EPB42 – Erythrocyte membrane protein band 4.2 in Equus caballus

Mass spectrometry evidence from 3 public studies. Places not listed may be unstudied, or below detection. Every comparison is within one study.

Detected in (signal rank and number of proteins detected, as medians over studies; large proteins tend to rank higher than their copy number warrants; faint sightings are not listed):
dental pulp | no. 540 of 880 (1 study)
deep digital flexor tendon | no. 1900 of 3900 (1 study)
left atrium | no. 2200 of 4500 (1 study)
right atrium | no. 2300 of 4800 (1 study)
left ventricle | no. 2400 of 4500 (1 study)
right ventricle | no. 2600 of 4600 (1 study)
superficial digital flexor tendon | no. 2900 of 4600 (1 study)

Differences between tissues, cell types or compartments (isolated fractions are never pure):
deep digital flexor tendon vs common digital extensor tendon — Equus caballus — 2x higher (n=19)